Photosystem II protein D1 (psbA), Arabidopsis thaliana

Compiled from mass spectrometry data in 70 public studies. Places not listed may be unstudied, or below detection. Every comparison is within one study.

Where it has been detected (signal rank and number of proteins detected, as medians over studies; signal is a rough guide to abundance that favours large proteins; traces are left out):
• leaf	rank 44 of 2600 (14 studies, middle half 37 to 78)
• shoot	rank 58 of 4100 (6 studies, 7 to 440)
• seedling	rank 56 of 3500 (16 studies, middle half 32 to 260)
• rosette	rank 54 of 2700 (4 studies, 22 to 320)
• leaf epidermis (Arabidopsis thaliana with Fusarium graminearum)	rank 82 of 3600 (1 study)
• seedling (Arabidopsis thaliana with Actinacidiphila bryophytorum)	rank 73 of 2400 (1 study)
• seedling (Arabidopsis thaliana with Actinacidiphila cocklensis)	rank 76 of 2400 (1 study)
• whole plant	rank 130 of 4600 (5 studies, 68 to 1100)
• leaf epidermis	rank 200 of 3700 (1 study)
• mature pollen	rank 440 of 3700 (1 study)
• seed	rank 1300 of 7800 (1 study)
• root	rank 1100 of 4800 (3 studies, 310 to 3100)
• dry seed	rank 1200 of 2800 (1 study)
• phyllosphere (Methylobacterium extorquens with Arabidopsis thaliana)	rank 1300 of 2200 (1 study)

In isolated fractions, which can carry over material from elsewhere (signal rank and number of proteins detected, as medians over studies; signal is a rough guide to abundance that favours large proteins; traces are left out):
• leaf, thylakoid membranes	rank 8 of 1100 (3 studies, 7 to 17)
• chloroplasts	rank 12 of 2000 (2 studies, 2 to 23)
• leaf, chloroplasts	rank 14 of 1400 (1 study)
• shoot, thylakoids	rank 26 of 2600 (1 study)
• thylakoid, grana	rank 14 of 240 (1 study)
• inflorescence, nuclei-enriched extract	rank 55 of 3200 (1 study)
• thylakoid, stroma lamellae	rank 41 of 410 (1 study)
• root, plasma membrane	rank 160 of 4800 (1 study)
• leaf, thylakoid BN-PAGE band 1	rank 68 of 460 (1 study)
• leaf, cell wall	rank 180 of 2300 (1 study)
• leaf, membranes	rank 260 of 2000 (2 studies, 14 to 500)
• leaf, Golgi apparatus	rank 160 of 730 (1 study)
• leaf nuclei, nuclear extract	rank 340 of 1600 (1 study)
• seed, polysomes	rank 1100 of 5300 (1 study)

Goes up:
• YFP-AFP2 overexpression vs Col-0 wild type — dry seeds of Arabidopsis thaliana — 3.2x (n=3)
• YFP-AFP2 overexpression vs dwa1 dwa2 double mutant, both in dwa1 dwa2 background — dry seeds of Arabidopsis thaliana — 4.3x (n=3)
• 8 h white light vs 0 h (etiolated) — whole seedlings of Arabidopsis thaliana Col-0 grown 3 days in the dark — 3.9x (n=3)
• 12 h white light vs 0 h (etiolated) — whole seedlings of Arabidopsis thaliana Col-0 grown 3 days in the dark — 7.3x (n=3)
• 24 h white light vs 0 h (etiolated) — whole seedlings of Arabidopsis thaliana Col-0 grown 3 days in the dark — 27x (n=3)
• 48 h white light vs 0 h (etiolated) — whole seedlings of Arabidopsis thaliana Col-0 grown 3 days in the dark — 30x (n=3); this study has 2 more such comparisons
• lon1-1 mutant vs wild type Col-0 — 8-day-old dark-grown seedlings of Arabidopsis thaliana — quantified only in lon1-1 mutant (n=3)
• light-grown vs dark-grown — Arabidopsis thaliana cell suspension cultures — quantified only in light (n=4)

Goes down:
• iron deficiency vs control — rosette leaves of hydroponically grown Arabidopsis thaliana Col-0 plants — 1.5x (n=4)
• simultaneous copper and iron deficiency vs control — rosette leaves of hydroponically grown Arabidopsis thaliana Col-0 plants — 2.7x (n=4)
• Cvi-0 vs Col-0, imbibed seeds, polysomal fraction — seeds of Arabidopsis thaliana accession Cvi-0 vs seeds of Arabidopsis thaliana accession Col-0 — 5.5x (n=3)
• gun1-101 clpc1 double mutant (20 days) vs wild type (11 days) — seedlings of Arabidopsis thaliana Col-0 — 5.1x (n=3)
• bpg2-2 mutant vs wild type — 3-day-old Arabidopsis thaliana seedlings — 5.7x (n=3)
• heterozygous uS10c deletion vs wild type — 3-day-old Arabidopsis thaliana seedlings — 1.7x (n=3)
• bpg2 mutant with heterozygous uS10c deletion vs wild type — 3-day-old Arabidopsis thaliana seedlings — 16x (n=3)
• 150 mM NaCl for 2 days vs untreated, in Col-0 — seedlings of Arabidopsis thaliana Col-0 — 2.1x (n=3)
• lincomycin vs untreated, in Col-0 — 6-day-old Arabidopsis thaliana Col-0 seedlings — 1400x (n=3)
• var1-1 mutant vs wild type, under cold stress at 12 °C — whole Arabidopsis thaliana plants — 34x (n=3)
• proUBQ10::sfGFP-MfnG (OMY-producing) vs wild type — shoots of 14-day-old Arabidopsis thaliana seedlings grown on MS Gelzan plates — 1.7x (n=3)
• carbon starvation vs control with carbon, in atg5 knockout — Arabidopsis thaliana plants — 1.9x (n=4)
• carbon starvation vs control with carbon, in atg7 knockout — Arabidopsis thaliana plants — 2.1x (n=4)
• carbon starvation vs control with carbon, in atg8 nine-gene mutant — Arabidopsis thaliana plants — 2.3x (n=4)

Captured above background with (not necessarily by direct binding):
• ERC1-TurboID pull-down vs TurboID alone — streptavidin pull-downs of biotinylated proteins from Arabidopsis thaliana seedlings expressing TurboID — 2x (n=3)
• AtMC3-GFP pull-down vs wild-type (no GFP) pull-down, both well-watered — anti-GFP pull-downs from 3-week-old Arabidopsis thaliana plants — 2.8x (n=4)